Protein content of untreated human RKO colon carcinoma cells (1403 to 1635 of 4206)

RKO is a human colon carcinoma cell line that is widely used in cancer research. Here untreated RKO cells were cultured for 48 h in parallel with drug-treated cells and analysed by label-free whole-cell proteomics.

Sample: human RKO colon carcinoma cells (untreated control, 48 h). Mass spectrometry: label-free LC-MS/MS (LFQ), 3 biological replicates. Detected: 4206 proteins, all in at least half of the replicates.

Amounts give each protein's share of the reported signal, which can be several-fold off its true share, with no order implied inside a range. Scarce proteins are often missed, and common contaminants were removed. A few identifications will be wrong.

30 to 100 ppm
- Acetyl-CoA carboxylase 1 (ACACA)
- Short/branched chain specific acyl-CoA dehydrogenase, mitochondrial (ACADSB)
- Low molecular weight phosphotyrosine protein phosphatase (ACP1)
- Adenosine kinase (ADK)
- Activity-dependent neuroprotector homeobox protein (ADNP)
- Proteasomal ubiquitin receptor ADRM1 (ADRM1)
- Allograft inflammatory factor 1-like (AIF1L)
- AP-2 complex subunit alpha-1 (AP2A1)
- Rho guanine nucleotide exchange factor 2 (ARHGEF2)
- Rho guanine nucleotide exchange factor 7 (ARHGEF7)
- ADP-ribosylation factor-like protein 3 (ARL3)
- Actin-related protein 2/3 complex subunit 2 (ARPC2)
- Probable bifunctional dTTP/UTP pyrophosphatase/methyltransferase protein (ASMTL)
- ATPase family AAA domain-containing protein 2 (ATAD2)
- ATP synthase F(1) complex subunit delta, mitochondrial (ATP5F1D)
- ATP synthase F(0) complex subunit g, mitochondrial (ATP5MG)
- ATP synthase F(0) complex subunit k, mitochondrial (ATP5MK)
- ATP synthase peripheral stalk subunit b, mitochondrial (ATP5PB)
- V-type proton ATPase subunit B, brain isoform (ATP6V1B2)
- V-type proton ATPase subunit C 1 (ATP6V1C1)
- BAG family molecular chaperone regulator 3 (BAG3)
- Apoptosis regulator BAX (BAX)
- Pre-mRNA-splicing factor SPF27 (BCAS2)
- D-beta-hydroxybutyrate dehydrogenase, mitochondrial (BDH1)
- BH3-interacting domain death agonist (BID)
- Myc box-dependent-interacting protein 1 (BIN1)
- Dual E2 ubiquitin-conjugating enzyme/E3 ubiquitin-protein ligase BIRC6 (BIRC6)
- Biliverdin reductase A (BLVRA)
- Protein C10 (C12orf57)
- F-actin-capping protein subunit alpha-2 (CAPZA2)
- Histone-arginine methyltransferase CARM1 (CARM1)
- Translation initiation factor eIF2 assembly protein (CDC123)
- Cyclin-dependent kinase 5 (CDK5)
- Cofilin-2 (CFL2)
- Calcium homeostasis endoplasmic reticulum protein (CHERP)
- Charged multivesicular body protein 4b (CHMP4B)
- Charged multivesicular body protein 5 (CHMP5)
- CAP-Gly domain-containing linker protein 1 (CLIP1)
- ATP-dependent Clp protease proteolytic subunit, mitochondrial (CLPP)
- Carboxymethylenebutenolidase homolog (CMBL)
- COP9 signalosome complex subunit 8 (COPS8)
- Cytochrome c oxidase subunit 7A2, mitochondrial (COX7A2)
- Rootletin (CROCC)
- Cysteine and glycine-rich protein 1 (CSRP1)
- RNA polymerase-associated protein CTR9 homolog (CTR9)
- Cullin-1 (CUL1)
- Homeobox protein cut-like 1 (CUX1)
- Cytoplasmic FMR1-interacting protein 1 (CYFIP1)
- Lipoamide acyltransferase component of branched-chain alpha-keto acid dehydrogenase complex, mitochondrial (DBT)
- ATP-dependent RNA helicase DDX24 (DDX24)
- Probable ATP-dependent RNA helicase DDX27 (DDX27)
- ATP-dependent RNA helicase DDX50 (DDX50)
- ATP-dependent RNA helicase DHX8 (DHX8)
- Aspartyl aminopeptidase (DNPEP)
- Protein dpy-30 homolog (DPY30)
- Ethylmalonyl-CoA decarboxylase (ECHDC1)
- Enoyl-CoA delta isomerase 1, mitochondrial (ECI1)
- Enoyl-CoA delta isomerase 2 (ECI2)
- Enhancer of mRNA-decapping protein 3 (EDC3)
- ER membrane protein complex subunit 1 (EMC1)
- Ribosomal RNA small subunit methyltransferase NEP1 (EMG1)
- Enolase-phosphatase E1 (ENOPH1)
- Exosome complex component 10 (EXOSC10)
- Exosome complex component RRP41 (EXOSC4)
- Exosome complex component RRP42 (EXOSC7)
- FAS-associated factor 2 (FAF2)
- Protein FAM114A2 (FAM114A2)
- Ubiquitin-like FUBI-ribosomal protein eS30 fusion protein (FAU)
- Fos-related antigen 1 (FOSL1)
- RNA-binding protein FXR2 (FXR2)
- UDP-glucose 4-epimerase (GALE)
- Galactokinase (GALK1)
- Transcriptional repressor p66-alpha (GATAD2A)
- Glutamine amidotransferase-like class 1 domain-containing protein 3, mitochondrial (GATD3)
- Glia maturation factor beta (GMFB)
- Guanine nucleotide-binding protein G(i) subunit alpha-2 (GNAI2)
- Golgin subfamily A member 2 (GOLGA2)
- G-patch domain and KOW motifs-containing protein (GPKOW)
- Glutathione S-transferase Mu 1 (GSTM1)
- General transcription factor 3C polypeptide 1 (GTF3C1)
- General transcription factor 3C polypeptide 5 (GTF3C5)
- Glycogenin-1 (GYG1)
- HBS1-like protein (HBS1L)
- Heme-binding protein 2 (HEBP2)
- E3 ubiquitin-protein ligase HECTD1 (HECTD1)
- Hepatocyte growth factor-regulated tyrosine kinase substrate (HGS)
- Huntingtin-interacting protein 1-related protein (HIP1R)
- HLA class I histocompatibility antigen, C alpha chain (HLA-C)
- High mobility group protein B3 (HMGB3)
- Heat shock factor-binding protein 1 (HSBP1)
- Isoleucine--tRNA ligase, mitochondrial (IARS2)
- Interferon-induced transmembrane protein 3 (IFITM3)
- Protein Red (IK)
- NF-kappa-B essential modulator (IKBKG)
- Importin-9 (IPO9)
- Isochorismatase domain-containing protein 1 (ISOC1)
- Kinesin light chain 1 (KLC1)
- Laminin subunit beta-1 (LAMB1)
- Ragulator complex protein LAMTOR3 (LAMTOR3)
- Ragulator complex protein LAMTOR5 (LAMTOR5)
- Protein lin-7 homolog C (LIN7C)
- Lipopolysaccharide-responsive and beige-like anchor protein (LRBA)
- Leucine-rich repeat-containing protein 40 (LRRC40)
- Leucine-rich repeat-containing protein 58 (LRRC58)
- U6 snRNA-associated Sm-like protein LSm2 (LSM2)
- Protein mago nashi homolog 2 (MAGOHB)
- Myristoylated alanine-rich C-kinase substrate (MARCKS)
- Malignant T-cell-amplified sequence 1 (MCTS1)
- Mediator of DNA damage checkpoint protein 1 (MDC1)
- N(6)-adenosine-methyltransferase catalytic subunit METTL3 (METTL3)
- Malectin (MLEC)
- MMS19 nucleotide excision repair protein homolog (MMS19)
- Small ribosomal subunit protein mS23 (MRPS23)
- DNA mismatch repair protein Msh6 (MSH6)
- MYG1 exonuclease (MYG1)
- Unconventional myosin-Ib (MYO1B)
- N-alpha-acetyltransferase 50 (NAA50)
- Condensin-2 complex subunit D3 (NCAPD3)
- Condensin complex subunit 3 (NCAPG)
- Cytochrome c oxidase subunit NDUFA4 (NDUFA4)
- NADH dehydrogenase [ubiquinone] iron-sulfur protein 3, mitochondrial (NDUFS3)
- Ubiquitin-like protein NEDD8 (NEDD8)
- Negative elongation factor B (NELFB)
- NIF3-like protein 1 (NIF3L1)
- RNA-binding protein NOB1 (NOB1)
- Nucleolar MIF4G domain-containing protein 1 (NOM1)
- Cytosolic Fe-S cluster assembly factor NUBP2 (NUBP2)
- Nuclear pore complex protein Nup98-Nup96 (NUP98)
- Nuclear RNA export factor 1 (NXF1)
- Prolyl 3-hydroxylase OGFOD1 (OGFOD1)
- 5-oxoprolinase (OPLAH)
- Protein kinase C and casein kinase substrate in neurons protein 2 (PACSIN2)
- Platelet-activating factor acetylhydrolase IB subunit beta (PAFAH1B1)
- Bifunctional 3'-phosphoadenosine 5'-phosphosulfate synthase 1 (PAPSS1)
- PRKC apoptosis WT1 regulator protein (PAWR)
- Sister chromatid cohesion protein PDS5 homolog A (PDS5A)
- Xaa-Pro dipeptidase (PEPD)
- Glycerol-3-phosphate phosphatase (PGP)
- Phosphatidylinositol-binding clathrin assembly protein (PICALM)
- Phospholipase A-2-activating protein (PLAA)
- Pyridoxine-5'-phosphate oxidase (PNPO)
- DNA-directed RNA polymerase I subunit RPA1 (POLR1A)
- DNA-directed RNA polymerase II subunit RPB1 (POLR2A)
- Inorganic pyrophosphatase 2, mitochondrial (PPA2)
- Peptidyl-prolyl cis-trans isomerase H (PPIH)
- Peptidyl-prolyl cis-trans isomerase-like 1 (PPIL1)
- Protein phosphatase 1 regulatory subunit 14B (PPP1R14B)
- Serine/threonine-protein phosphatase 4 catalytic subunit (PPP4C)
- Serine/threonine-protein phosphatase 6 regulatory subunit 3 (PPP6R3)
- Palmitoyl-protein thioesterase 1 (PPT1)
- DNA primase large subunit (PRIM2)
- Small ribosomal subunit protein mS39 (PTCD3)
- Focal adhesion kinase 1 (PTK2)
- Inactive tyrosine-protein kinase 7 (PTK7)
- Periodic tryptophan protein 2 homolog (PWP2)
- Paxillin (PXN)
- Sulfhydryl oxidase 2 (QSOX2)
- Ras-related protein Rab-18 (RAB18)
- Ras-related protein Rab-4A (RAB4A)
- Ran-binding protein 3 (RANBP3)
- Rap1 GTPase-GDP dissociation stimulator 1 (RAP1GDS1)
- Splicing factor 45 (RBM17)
- RNA-binding protein 26 (RBM26)
- Receptor expression-enhancing protein 5 (REEP5)
- Replication factor C subunit 5 (RFC5)
- Regulator of microtubule dynamics protein 3 (RMDN3)
- E3 ubiquitin-protein ligase BRE1B (RNF40)
- Replication protein A 14 kDa subunit (RPA3)
- Large ribosomal subunit protein eL42 (RPL36A)
- Large ribosomal subunit protein eL43 (RPL37A)
- Regulation of nuclear pre-mRNA domain-containing protein 1A (RPRD1A)
- Protein S100-A13 (S100A13)
- Deoxynucleoside triphosphate triphosphohydrolase SAMHD1 (SAMHD1)
- Secretory carrier-associated membrane protein 3 (SCAMP3)
- Sec1 family domain-containing protein 1 (SCFD1)
- N-terminal kinase-like protein (SCYL1)
- Protein SEC13 homolog (SEC13)
- Protein transport protein Sec23B (SEC23B)
- Protein transport protein Sec61 subunit gamma (SEC61G)
- Mitochondrial adenyl nucleotide antiporter SLC25A24 (SLC25A24)
- SWI/SNF-related matrix-associated actin-dependent regulator of chromatin subfamily A member 4 (SMARCA4)
- SWI/SNF complex subunit SMARCC1 (SMARCC1)
- Survival of motor neuron-related-splicing factor 30 (SMNDC1)
- WD40 repeat-containing protein SMU1 (SMU1)
- U1 small nuclear ribonucleoprotein C (SNRPC)
- Sorting nexin-1 (SNX1)
- Superoxide dismutase [Mn], mitochondrial (SOD2)
- Spectrin beta chain, non-erythrocytic 2 (SPTBN2)
- Sorcin (SRI)
- Serine/arginine-rich splicing factor 11 (SRSF11)
- Signal transducer and activator of transcription 1-alpha/beta (STAT1)
- Signal transducer and activator of transcription 3 (STAT3)
- Serine/threonine-protein kinase 24 (STK24)
- Succinate--CoA ligase [ADP-forming] subunit beta, mitochondrial (SUCLA2)
- Small ubiquitin-related modifier 1 (SUMO1)
- Transforming acidic coiled-coil-containing protein 3 (TACC3)
- Translational activator of cytochrome c oxidase 1 (TACO1)
- Tax1-binding protein 1 (TAX1BP1)
- TBC1 domain family member 13 (TBC1D13)
- Tubulin-folding cofactor B (TBCB)
- Transducin beta-like protein 3 (TBL3)
- Transcription elongation regulator 1 (TCERG1)
- THUMP domain-containing protein 1 (THUMPD1)
- Nucleolysin TIAR (TIAL1)
- Fructose-2,6-bisphosphatase TIGAR (TIGAR)
- Mitochondrial import inner membrane translocase subunit Tim13 (TIMM13)
- Mitochondrial import inner membrane translocase subunit Tim8 A (TIMM8A)
- TIP41-like protein (TIPRL)
- Triokinase/FMN cyclase (TKFC)
- Transmembrane emp24 domain-containing protein 9 (TMED9)
- Transportin-3 (TNPO3)
- TP53-binding protein 1 (TP53BP1)
- Targeting protein for Xklp2 (TPX2)
- Cdc42-interacting protein 4 (TRIP10)
- CCA tRNA nucleotidyltransferase 1, mitochondrial (TRNT1)
- Tetratricopeptide repeat protein 4 (TTC4)
- Titin (TTN)
- Ubiquitin-like modifier-activating enzyme 5 (UBA5)
- Ubiquitin-conjugating enzyme E2 C (UBE2C)
- (E3-independent) E2 ubiquitin-conjugating enzyme (UBE2O)
- Ubiquitin domain-containing protein UBFD1 (UBFD1)
- Ubiquitin-fold modifier 1 (UFM1)
- UTP--glucose-1-phosphate uridylyltransferase (UGP2)
- Ubiquitin carboxyl-terminal hydrolase 15 (USP15)
- WW domain-binding protein 11 (WBP11)
- WD repeat-containing protein 18 (WDR18)
- ATP-dependent zinc metalloprotease YME1L1 (YME1L1)
- Threonylcarbamoyl-AMP synthase (YRDC)
- YTH domain-containing family protein 2 (YTHDF2)
- YTH domain-containing family protein 3 (YTHDF3)
- Zinc finger RNA-binding protein (ZFR)
- CAAX prenyl protease 1 homolog (ZMPSTE24)
- Centromere/kinetochore protein zw10 homolog (ZW10)